CKAP4, Cytoskeleton associated protein 4 in Macaca fascicularis [A0A2K5TSL3]

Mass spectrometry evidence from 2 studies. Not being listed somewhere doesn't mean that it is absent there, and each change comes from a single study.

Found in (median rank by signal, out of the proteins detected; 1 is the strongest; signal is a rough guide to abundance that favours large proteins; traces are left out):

- spinal cord [#1100 of 5200 (1 study)]
- cerebral cortex [#1300 of 5300 (1 study)]

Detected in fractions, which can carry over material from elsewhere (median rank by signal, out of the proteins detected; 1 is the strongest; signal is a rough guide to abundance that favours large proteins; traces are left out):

- cerebral cortex, synaptosomes [#1100 of 7900 (1 study)]